RRM domain-containing protein (LOC100790280), Glycine max

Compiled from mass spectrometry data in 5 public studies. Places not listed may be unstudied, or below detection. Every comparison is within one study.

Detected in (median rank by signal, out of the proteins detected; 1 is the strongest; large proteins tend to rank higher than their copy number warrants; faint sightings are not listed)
  leaf (Glycine max with Tetranychus urticae) — no. 540 of 840 (1 study)
  leaf — no. 1400 of 4500 (2 studies, 490 to 2400)
  radicle — no. 1500 of 3100 (1 study)
  alternative protein food — no. 2300 of 4300 (1 study)

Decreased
  low phosphate vs high phosphate — first trifoliate leaves of soybean (Williams 82) seedlings grown hydroponically — quantified only in High phosphate (n=3)